Escherichia coli glnB (Nitrogen regulatory protein P-II 1) [P0A9Z1]

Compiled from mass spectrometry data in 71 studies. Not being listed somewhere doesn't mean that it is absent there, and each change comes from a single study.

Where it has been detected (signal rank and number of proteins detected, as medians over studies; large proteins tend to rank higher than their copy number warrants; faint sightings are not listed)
cultured cells (Escherichia coli with Escherichia phage hildybeyeler)	no. 430 of 2400 (1 study)
biofilm	no. 480 of 2100 (2 studies, 220 to 740)
cultured cells (Escherichia coli with Escherichia virus T7)	no. 660 of 2700 (1 study)
cultured cells	no. 560 of 1700 (62 studies, middle half 420 to 690)
cultured cells (Escherichia coli with Eggerthella lenta)	no. 600 of 1300 (1 study)
cultured cells (Escherichia coli with Piromyces finnis)	no. 1000 of 1600 (1 study)
SNU-C5 cells (Homo sapiens with Escherichia coli)	no. 6300 of 9100 (1 study)

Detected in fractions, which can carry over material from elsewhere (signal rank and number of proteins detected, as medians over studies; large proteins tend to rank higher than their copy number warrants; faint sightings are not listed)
cultured cells, soluble fraction	no. 160 of 2100 (1 study)
cultured cells, insoluble fraction	no. 350 of 2000 (2 studies, 190 to 510)

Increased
90 min outgrowth vs stationary phase (0 min) [Escherichia coli K-12 cells growing in LB]: 2.1-fold (n=2)
EPEC-0 infection (2 h) vs uninfected [human SNU-C5 colorectal cancer cells]: 14-fold (n=2)
EPEC-1 infection (2 h) vs uninfected [human SNU-C5 colorectal cancer cells]: 65-fold (n=2)
EPEC-2 infection (2 h) vs uninfected [human SNU-C5 colorectal cancer cells]: 53-fold (n=2)
EPEC-1 TirAA infection (2 h) vs uninfected [human SNU-C5 colorectal cancer cells]: 79-fold (n=2)

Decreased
evolved K4Me1 vs K4e parental strain, during mevalonate production [engineered formatotrophic Escherichia coli K4 strains carrying the mevalonate pathway plasmid]: 1.6-fold (n=4)

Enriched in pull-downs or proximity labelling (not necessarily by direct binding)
Ap4A photoaffinity probe with UV vs without UV [streptavidin pull-downs from wild-type Escherichia coli cell lysate]: 7.2-fold (n=3)
PL5 probe enrichment vs DMSO [probe-labelled proteins enriched from live Escherichia coli K12 ΔpdxJ cells]: 6.1-fold (n=3)
DXPS-ABP 1 adduct pull-down vs biotin control [pull-downs from Escherichia coli MG1655 lysate with immobilized DXPS-ABP 1 adducts]: 2.9-fold (n=3, technical repeats)